# BT_2401, Threonine synthase (EC 4.2.3.1), Bacteroides thetaiotaomicron

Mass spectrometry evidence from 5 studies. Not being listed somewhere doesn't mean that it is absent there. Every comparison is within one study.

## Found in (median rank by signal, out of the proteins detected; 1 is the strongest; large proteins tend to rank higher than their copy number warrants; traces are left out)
- cultured cells — #680 of 1900 (4 studies, 590 to 830)
- cultured cells (Bacteroides thetaiotaomicron with Agathobacter rectalis) — #760 of 2000 (1 study)

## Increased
- whole cells of Bacteroides thetaiotaomicron VPI-5482 | ppGpp0 in rokA deletion vs rokA deletion alone | 1.8× (n=5)

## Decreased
- whole cells of Bacteroides thetaiotaomicron VPI-5482 | rokA (glucokinase) deletion vs wild type | 4.2× (n=5)
- whole cells of Bacteroides thetaiotaomicron VPI-5482 | rokA deletion in ppGpp0 background vs ppGpp0 alone | 3.4× (n=6)

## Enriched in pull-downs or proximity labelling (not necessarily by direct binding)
- streptavidin enrichment from Bacteroides thetaiotaomicron cells grown in minimal medium | B12-ABP probe vs unlabeled vitamin B12, both clicked with biotin-azide | quantified only in B12-ABP with biotin (n=4)